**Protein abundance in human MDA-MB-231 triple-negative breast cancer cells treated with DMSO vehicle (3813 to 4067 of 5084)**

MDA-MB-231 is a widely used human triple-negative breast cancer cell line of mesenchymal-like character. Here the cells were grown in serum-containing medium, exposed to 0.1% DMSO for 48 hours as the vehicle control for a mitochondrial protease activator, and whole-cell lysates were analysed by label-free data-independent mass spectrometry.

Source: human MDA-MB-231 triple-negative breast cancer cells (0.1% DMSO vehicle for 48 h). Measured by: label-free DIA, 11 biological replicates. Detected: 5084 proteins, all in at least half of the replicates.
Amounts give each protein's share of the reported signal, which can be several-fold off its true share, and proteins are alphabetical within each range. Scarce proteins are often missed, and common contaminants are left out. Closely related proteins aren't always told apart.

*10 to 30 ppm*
gene_name	accession	protein_name
ABCC4	O15439	ATP-binding cassette sub-family C member 4
ABCD1	P33897	ATP-binding cassette sub-family D member 1
ACAD11	Q709F0	Acyl-CoA dehydrogenase family member 11
ACAP2	Q15057	Arf-GAP with coiled-coil, ANK repeat and PH domain-containing protein 2
ACOX3	O15254	Peroxisomal acyl-coenzyme A oxidase 3
ADA	P00813	Adenosine deaminase
ADAM15	Q13444	Disintegrin and metalloproteinase domain-containing protein 15
AGO2	Q9UKV8	Protein argonaute-2
AGO4	Q9HCK5	Protein argonaute-4
AGPAT3	Q9NRZ7	1-acyl-sn-glycerol-3-phosphate acyltransferase gamma
AGRN	O00468	Agrin
ALKBH5	Q6P6C2	RNA demethylase ALKBH5
ANAPC5	Q9UJX4	Anaphase-promoting complex subunit 5
ARFIP2	P53365	Arfaptin-2
ASAP1	Q9ULH1	Arf-GAP with SH3 domain, ANK repeat and PH domain-containing protein 1
ASDURF	L0R819	ASNSD1 upstream open reading frame protein
ATP6V0A2	Q9Y487	V-type proton ATPase 116 kDa subunit a 2
BAG4	O95429	BAG family molecular chaperone regulator 4
BAK1	Q16611	Bcl-2 homologous antagonist/killer
BANF1	O75531	Barrier-to-autointegration factor
BAZ2A	Q9UIF9	Bromodomain adjacent to zinc finger domain protein 2A
BCAP29	Q9UHQ4	B-cell receptor-associated protein 29
BCL2L13	Q9BXK5	Bcl-2-like protein 13
BCL3	P20749	B-cell lymphoma 3 protein
BCR	P11274	Breakpoint cluster region protein
BICD1	Q96G01	Protein bicaudal D homolog 1
BIN1	O00499	Myc box-dependent-interacting protein 1
BPNT2	Q9NX62	Golgi-resident adenosine 3',5'-bisphosphate 3'-phosphatase
BRD8	Q9H0E9	Bromodomain-containing protein 8
BTBD1	Q9H0C5	BTB/POZ domain-containing protein 1
C1D	Q13901	Nuclear nucleic acid-binding protein C1D
C3	P01024	Complement C3
C9orf78	Q9NZ63	Splicing factor C9orf78
CAMK1	Q14012	Calcium/calmodulin-dependent protein kinase type 1
CASK	O14936	Peripheral plasma membrane protein CASK
CCNH	P51946	Cyclin-H
CDK16	Q00536	Cyclin-dependent kinase 16
CDS2	O95674	Phosphatidate cytidylyltransferase 2
CENPV	Q7Z7K6	Centromere protein V
CERS6	Q6ZMG9	Ceramide synthase 6
CHAMP1	Q96JM3	Chromosome alignment-maintaining phosphoprotein 1
CKS1B	P61024	Cyclin-dependent kinases regulatory subunit 1
CLIP2	Q9UDT6	CAP-Gly domain-containing linker protein 2
COL8A1	P27658	Collagen alpha-1(VIII) chain
CORO1A	P31146	Coronin-1A
COX17	Q14061	Cytochrome c oxidase copper chaperone
CPSF4	O95639	Cleavage and polyadenylation specificity factor subunit 4
CRELD2	Q6UXH1	Protein disulfide isomerase CRELD2
CTDP1	Q9Y5B0	RNA polymerase II subunit A C-terminal domain phosphatase
CTU2	Q2VPK5	Cytoplasmic tRNA 2-thiolation protein 2
CUSTOS	Q96C57	Protein CUSTOS
CXADR	P78310	Coxsackievirus and adenovirus receptor
DBT	P11182	Lipoamide acyltransferase component of branched-chain alpha-keto acid dehydrogenase complex, mitochondrial
DCTPP1	Q9H773	dCTP pyrophosphatase 1
DDX31	Q9H8H2	ATP-dependent DNA helicase DDX31
DDX49	Q9Y6V7	Probable ATP-dependent RNA helicase DDX49
DEGS1	O15121	Sphingolipid delta(4)-desaturase DES1
DHRS7B	Q6IAN0	Dehydrogenase/reductase SDR family member 7B
DHX34	Q14147	Probable ATP-dependent RNA helicase DHX34
DHX37	Q8IY37	Probable ATP-dependent RNA helicase DHX37
DLG5	Q8TDM6	Disks large homolog 5
DLGAP4	Q9Y2H0	Disks large-associated protein 4
DNAAF10	Q96MX6	Dynein axonemal assembly factor 10
DNAJB6	O75190	DnaJ homolog subfamily B member 6
DPAGT1	Q9H3H5	UDP-N-acetylglucosamine--dolichyl-phosphate N-acetylglucosaminephosphotransferase
DPCD	Q9BVM2	Protein DPCD
DRG2	P55039	Developmentally-regulated GTP-binding protein 2
EED	O75530	Polycomb protein EED
EFNB1	P98172	Ephrin-B1
ELP4	Q96EB1	Elongator complex protein 4
EMC10	Q5UCC4	ER membrane protein complex subunit 10
ERCC3	P19447	General transcription and DNA repair factor IIH helicase/translocase subunit XPB
EREG	O14944	Proepiregulin
ERLEC1	Q96DZ1	Endoplasmic reticulum lectin 1
ERRFI1	Q9UJM3	ERBB receptor feedback inhibitor 1
GATD1	Q8NB37	Glutamine amidotransferase-like class 1 domain-containing protein 1
GEMIN8	Q9NWZ8	Gem-associated protein 8
GGA1	Q9UJY5	ADP-ribosylation factor-binding protein GGA1
GINS3	Q9BRX5	DNA replication complex GINS protein PSF3
GLT8D1	Q68CQ7	Glycosyltransferase 8 domain-containing protein 1
GLTP	Q9NZD2	Glycolipid transfer protein
GNB1L	Q9BYB4	Guanine nucleotide-binding protein subunit beta-like protein 1
GOLGA5	Q8TBA6	Golgin subfamily A member 5
GTF2E2	P29084	Transcription initiation factor IIE subunit beta
GXYLT1	Q4G148	Glucoside xylosyltransferase 1
HAUS5	O94927	HAUS augmin-like complex subunit 5
HAX1	O00165	HCLS1-associated protein X-1
HECTD3	Q5T447	E3 ubiquitin-protein ligase HECTD3
HELZ	P42694	Probable helicase with zinc finger domain
HIF1AN	Q9NWT6	Hypoxia-inducible factor 1-alpha inhibitor
HINT3	Q9NQE9	Adenosine 5'-monophosphoramidase HINT3
HLCS	P50747	Biotin--protein ligase
HOMER3	Q9NSC5	Homer protein homolog 3
HPF1	Q9NWY4	Histone PARylation factor 1
HPS6	Q86YV9	BLOC-2 complex member HPS6
HSF1	Q00613	Heat shock factor protein 1
IFIT5	Q13325	Interferon-induced protein with tetratricopeptide repeats 5
ILVBL	A1L0T0	2-hydroxyacyl-CoA lyase 2
INPP5F	Q9Y2H2	Phosphatidylinositide phosphatase SAC2
INTS14	Q96SY0	Integrator complex subunit 14
INTS4	Q96HW7	Integrator complex subunit 4
INTS5	Q6P9B9	Integrator complex subunit 5
INTS7	Q9NVH2	Integrator complex subunit 7
INTS8	Q75QN2	Integrator complex subunit 8
IRF2BP1	Q8IU81	Interferon regulatory factor 2-binding protein 1
JUND	P17535	Transcription factor JunD
KANK2	Q63ZY3	KN motif and ankyrin repeat domain-containing protein 2
KIF21A	Q7Z4S6	Kinesin-like protein KIF21A
KIF23	Q02241	Kinesin-like protein KIF23
LAMB2	P55268	Laminin subunit beta-2
LARP6	Q9BRS8	La-related protein 6
LDAH	Q9H6V9	Lipid droplet-associated hydrolase
LENG8	Q96PV6	Leukocyte receptor cluster member 8
LIG1	P18858	DNA ligase 1
LPGAT1	Q92604	Acyl-CoA:lysophosphatidylglycerol acyltransferase 1
LPIN1	Q14693	Phosphatidate phosphatase LPIN1
LRRC1	Q9BTT6	Leucine-rich repeat-containing protein 1
LRSAM1	Q6UWE0	E3 ubiquitin-protein ligase LRSAM1
LYAR	Q9NX58	Cell growth-regulating nucleolar protein
MAEA	Q7L5Y9	E3 ubiquitin-protein transferase MAEA
MAN2B1	O00754	Lysosomal alpha-mannosidase
MAX	P61244	Protein max
MDC1	Q14676	Mediator of DNA damage checkpoint protein 1
MED8	Q96G25	Mediator of RNA polymerase II transcription subunit 8
MEN1	O00255	Menin
METTL2B	Q6P1Q9	tRNA N(3)-cytidine methyltransferase METTL2B
MICOS10	Q5TGZ0	MICOS complex subunit MIC10
MINPP1	Q9UNW1	Multiple inositol polyphosphate phosphatase 1
MPDZ	O75970	Multiple PDZ domain protein
MPHOSPH8	Q99549	M-phase phosphoprotein 8
MPI	P34949	Mannose-6-phosphate isomerase
MRPL33	O75394	Large ribosomal subunit protein bL33m
MRPL35	Q9NZE8	Large ribosomal subunit protein bL35m
MRPS35	P82673	Small ribosomal subunit protein mS35
MRTFB	Q9ULH7	Myocardin-related transcription factor B
MTMR12	Q9C0I1	Myotubularin-related protein 12
MTMR6	Q9Y217	Phosphatidylinositol-3,5-bisphosphate 3-phosphatase MTMR6
MYCBP2	O75592	E3 ubiquitin-protein ligase MYCBP2
MYO1E	Q12965	Unconventional myosin-Ie
MZT2B/MZT2A	Q6NZ67	Mitotic-spindle organizing protein 2B
NCKIPSD	Q9NZQ3	NCK-interacting protein with SH3 domain
NDE1	Q9NXR1	Nuclear distribution protein nudE homolog 1
NDUFAF7	Q7L592	Protein arginine methyltransferase NDUFAF7, mitochondrial
NEPRO	Q6NW34	Nucleolus and neural progenitor protein
NFIB	O00712	Nuclear factor 1 B-type
NGLY1	Q96IV0	Peptide-N(4)-(N-acetyl-beta-glucosaminyl)asparagine amidase
NOA1	Q8NC60	Nitric oxide-associated protein 1
NR2C2	P49116	Nuclear receptor subfamily 2 group C member 2
NR2F6	P10588	Nuclear receptor subfamily 2 group F member 6
NSL1	Q96IY1	Kinetochore-associated protein NSL1 homolog
NSUN4	Q96CB9	5-cytosine rRNA methyltransferase NSUN4
NUB1	Q9Y5A7	NEDD8 ultimate buster 1
NUBPL	Q8TB37	Iron-sulfur cluster transfer protein NUBPL
NXT1	Q9UKK6	NTF2-related export protein 1
OPTN	Q96CV9	Optineurin
ORC3	Q9UBD5	Origin recognition complex subunit 3
OTUD4	Q01804	OTU domain-containing protein 4
OXA1L	Q15070	Mitochondrial inner membrane protein OXA1L
PACS1	Q6VY07	Phosphofurin acidic cluster sorting protein 1
PDCL3	Q9H2J4	Phosducin-like protein 3
PEX11B	O96011	Peroxisomal membrane protein 11B
PEX3	P56589	Peroxisomal biogenesis factor 3
PFDN1	O60925	Prefoldin subunit 1
PHF6	Q8IWS0	PHD finger protein 6
PHKG2	P15735	Phosphorylase b kinase gamma catalytic chain, liver/testis isoform
PI4K2A	Q9BTU6	Phosphatidylinositol 4-kinase type 2-alpha
PIK3R1	P27986	Phosphatidylinositol 3-kinase regulatory subunit alpha
PIK3R2	O00459	Phosphatidylinositol 3-kinase regulatory subunit beta
PITPNA	Q00169	Phosphatidylinositol transfer protein alpha isoform
PLAT	P00750	Tissue-type plasminogen activator
PNN	Q9H307	Pinin
POLR3C	Q9BUI4	DNA-directed RNA polymerase III subunit RPC3
POP5	Q969H6	Ribonuclease P/MRP protein subunit POP5
PRIM2	P49643	DNA primase large subunit
PRKD2	Q9BZL6	Serine/threonine-protein kinase D2
PRORP	O15091	Mitochondrial ribonuclease P catalytic subunit
PTPN12	Q05209	Tyrosine-protein phosphatase non-receptor type 12
PTPN13	Q12923	Tyrosine-protein phosphatase non-receptor type 13
PTPN14	Q15678	Tyrosine-protein phosphatase non-receptor type 14
PTPN9	P43378	Tyrosine-protein phosphatase non-receptor type 9
PUM3	Q15397	Pumilio homolog 3
Q6ZSR9	Q6ZSR9	Uncharacterized protein FLJ45252
RAB8B	Q92930	Ras-related protein Rab-8B
RALB	P11234	Ras-related protein Ral-B
RALGPS2	Q86X27	Ras-specific guanine nucleotide-releasing factor RalGPS2
RBCK1	Q9BYM8	RanBP-type and C3HC4-type zinc finger-containing protein 1
RCC1L	Q96I51	RCC1-like G exchanging factor-like protein
RCE1	Q9Y256	CAAX prenyl protease 2
REXO4	Q9GZR2	RNA exonuclease 4
RFTN1	Q14699	Raftlin
RIF1	Q5UIP0	Telomere-associated protein RIF1
RMC1	Q96DM3	Regulator of MON1-CCZ1 complex
RNF31	Q96EP0	E3 ubiquitin-protein ligase RNF31
RNGTT	O60942	mRNA-capping enzyme
RPL37	P61927	Large ribosomal subunit protein eL37
RWDD1	Q9H446	RWD domain-containing protein 1
SDR39U1	Q9NRG7	Epimerase family protein SDR39U1
SEC22A	Q96IW7	Vesicle-trafficking protein SEC22a
SFT2D2	O95562	Vesicle transport protein SFT2B
SHCBP1	Q8NEM2	SHC SH2 domain-binding protein 1
SIPA1	Q96FS4	Signal-induced proliferation-associated protein 1
SKIC2	Q15477	Superkiller complex protein 2
SLC16A7	O60669	Monocarboxylate transporter 2
SLC38A2	Q96QD8	Sodium-coupled neutral amino acid symporter 2
SLC7A6	Q92536	Y+L amino acid transporter 2
SORBS2	O94875	Sorbin and SH3 domain-containing protein 2
SOWAHC	Q53LP3	Ankyrin repeat domain-containing protein SOWAHC
SPIN1	Q9Y657	Spindlin-1
SPTBN4	Q9H254	Spectrin beta chain, non-erythrocytic 4
SRXN1	Q9BYN0	Sulfiredoxin-1
STAT5B	P51692	Signal transducer and activator of transcription 5B
STX12	Q86Y82	Syntaxin-12
SUGP2	Q8IX01	SURP and G-patch domain-containing protein 2
SYVN1	Q86TM6	E3 ubiquitin-protein ligase synoviolin
TAF9	Q16594	Transcription initiation factor TFIID subunit 9
TASOR	Q9UK61	Protein TASOR
TBC1D22A	Q8WUA7	TBC1 domain family member 22A
TBC1D24	Q9ULP9	TBC1 domain family member 24
TDP2	O95551	Tyrosyl-DNA phosphodiesterase 2
TFB2M	Q9H5Q4	Dimethyladenosine transferase 2, mitochondrial
TGFB2	P61812	Transforming growth factor beta-2 proprotein
TIMM13	Q9Y5L4	Mitochondrial import inner membrane translocase subunit Tim13
TLK2	Q86UE8	Serine/threonine-protein kinase tousled-like 2
TLN2	Q9Y4G6	Talin-2
TMBIM6	P55061	Bax inhibitor 1
TMEM126A	Q9H061	Transmembrane protein 126A
TMEM209	Q96SK2	Transmembrane protein 209
TMEM259	Q4ZIN3	Membralin
TNFRSF10B	O14763	Tumor necrosis factor receptor superfamily member 10B
TOE1	Q96GM8	Target of EGR1 protein 1
TOR1B	O14657	Torsin-1B
TPRG1L	Q5T0D9	Tumor protein p63-regulated gene 1-like protein
TRADD	Q15628	Tumor necrosis factor receptor type 1-associated DEATH domain protein
TRAPPC4	Q9Y296	Trafficking protein particle complex subunit 4
TRIM32	Q13049	E3 ubiquitin-protein ligase TRIM32
TRIP11	Q15643	Thyroid receptor-interacting protein 11
TRMU	O75648	Mitochondrial tRNA-specific 2-thiouridylase 1
TSR3	Q9UJK0	18S rRNA aminocarboxypropyltransferase
TTI1	O43156	TELO2-interacting protein 1 homolog
TTN	Q8WZ42	Titin
TUBGCP3	Q96CW5	Gamma-tubulin complex component 3
TXLNG	Q9NUQ3	Gamma-taxilin
USP13	Q92995	Ubiquitin carboxyl-terminal hydrolase 13
VPS28	Q9UK41	Vacuolar protein sorting-associated protein 28 homolog
VPS39	Q96JC1	Vam6/Vps39-like protein
WAC	Q9BTA9	WW domain-containing adapter protein with coiled-coil
YPEL5	P62699	Protein yippee-like 5
YTHDF1	Q9BYJ9	YTH domain-containing family protein 1
ZC3H18	Q86VM9	Zinc finger CCCH domain-containing protein 18
ZCRB1	Q8TBF4	Zinc finger CCHC-type and RNA-binding motif-containing protein 1
ZDHHC5	Q9C0B5	Palmitoyltransferase ZDHHC5
ZNF346	Q9UL40	Zinc finger protein 346
ZNFX1	Q9P2E3	NFX1-type zinc finger-containing protein 1
ZNG1F/ZNG1C/ZNG1E/…	Q4V339	Zinc-regulated GTPase metalloprotein activator 1F
ZW10	O43264	Centromere/kinetochore protein zw10 homolog